== Saccharomyces cerevisiae Protein GZF3 (GZF3) [P42944] ==

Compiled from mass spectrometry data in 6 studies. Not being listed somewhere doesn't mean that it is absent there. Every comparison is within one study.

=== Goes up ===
Saccharomyces cerevisiae cells | 30 min recovery vs YPE growth, wild type | 2.3x (n=3)
Saccharomyces cerevisiae cells | 2 h recovery vs YPE growth, wild type | 2.3x (n=3)

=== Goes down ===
Saccharomyces cerevisiae BY4741 cells | 2 h glycerol at 37°C vs glucose, wild type | 2.4x (n=4)
whole cells of Saccharomyces cerevisiae strain BY4741 | oleate vs glucose as carbon source | 2.1x (n=4)

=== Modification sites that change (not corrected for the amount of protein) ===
S24 phosphorylation (P42944): Saccharomyces cerevisiae cells grown in synthetic dextrose complete medium | rapamycin for 1 h vs untreated, in npr1 deletion cells | 2.2x higher (n=3)
S25 phosphorylation (P42944): Saccharomyces cerevisiae cells grown in synthetic dextrose complete medium | rapamycin for 1 h vs untreated, in npr1 deletion cells | 2.2x higher (n=3)
S295 phosphorylation (P42944): Saccharomyces cerevisiae wild-type cells grown in synthetic dextrose complete medium | nitrogen starvation vs exponential growth, wild type | 11x lower (n=6)
S330 phosphorylation (P42944): Saccharomyces cerevisiae cells grown in synthetic dextrose complete medium | rapamycin for 1 h vs untreated, in npr1 deletion cells | 2x higher (n=3)
S330 phosphorylation (P42944): Saccharomyces cerevisiae wild-type cells grown in synthetic dextrose complete medium | nitrogen starvation vs exponential growth, wild type | 1.7x higher (n=6)
S333 phosphorylation (P42944): Saccharomyces cerevisiae wild-type cells grown in synthetic dextrose complete medium | nitrogen starvation vs exponential growth, wild type | 1.6x higher (n=6)
S403 phosphorylation (P42944): Saccharomyces cerevisiae BY4741 cells | starvation vs exponential growth | quantified only in Exponential (n=2)
S404 phosphorylation (P42944): Saccharomyces cerevisiae wild-type cells grown in synthetic dextrose complete medium | nitrogen starvation vs exponential growth, wild type | 2.5x lower (n=6)
S404 phosphorylation (P42944): Saccharomyces cerevisiae BY4741 cells | starvation vs exponential growth | quantified only in Exponential (n=2)
S409 phosphorylation (P42944): Saccharomyces cerevisiae wild-type cells grown in synthetic dextrose complete medium | nitrogen starvation vs exponential growth, wild type | 5.6x lower (n=6)
S437 phosphorylation (P42944): Saccharomyces cerevisiae wild-type cells grown in synthetic dextrose complete medium | nitrogen starvation vs exponential growth, wild type | 1.9x lower (n=6)
S473 phosphorylation (P42944): Saccharomyces cerevisiae cells grown in synthetic dextrose complete medium | rapamycin for 1 h vs untreated, in npr1 deletion cells | 2.3x higher (n=3)
S473 phosphorylation (P42944): Saccharomyces cerevisiae wild-type cells grown in synthetic dextrose complete medium | nitrogen starvation vs exponential growth, wild type | 2.4x lower (n=6)
S84 phosphorylation (P42944): Saccharomyces cerevisiae wild-type cells grown in synthetic dextrose complete medium | nitrogen starvation vs exponential growth, wild type | 2.1x lower (n=6)
S92 phosphorylation (P42944): Saccharomyces cerevisiae cells grown in synthetic dextrose complete medium | rapamycin for 1 h vs untreated, in npr1 deletion cells | 1.6x higher (n=3)
S92 phosphorylation (P42944): Saccharomyces cerevisiae wild-type cells grown in synthetic dextrose complete medium | nitrogen starvation vs exponential growth, wild type | 1.9x higher (n=6)